**Succinate dehydrogenase flavoprotein subunit (sdhA) in Mycolicibacterium smegmatis**

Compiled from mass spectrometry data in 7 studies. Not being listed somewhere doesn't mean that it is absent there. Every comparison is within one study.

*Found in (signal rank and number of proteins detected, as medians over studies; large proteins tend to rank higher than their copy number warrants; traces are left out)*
- cultured cells: no. 110 of 3200 (6 studies, 81 to 330)

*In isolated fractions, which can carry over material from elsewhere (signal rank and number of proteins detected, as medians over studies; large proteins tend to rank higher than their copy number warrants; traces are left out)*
- cultured cells, ribosomes: no. 160 of 3100 (1 study)
- cultured cells, soluble fraction: no. 120 of 1600 (1 study)